## Chlorocebus sabaeus TOM1L2 (Target of myb1 like 2 membrane trafficking protein)

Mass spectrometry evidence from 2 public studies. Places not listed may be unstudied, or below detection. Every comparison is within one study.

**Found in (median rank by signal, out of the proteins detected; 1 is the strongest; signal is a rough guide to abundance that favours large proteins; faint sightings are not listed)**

Vero E6 cells	#2600 of 6100 (1 study)
Vero E6 cells (Chlorocebus sabaeus with Severe acute respiratory syndrome coronavirus 2)	#2600 of 6100 (1 study)
COS-7 cells	#4900 of 7900 (1 study)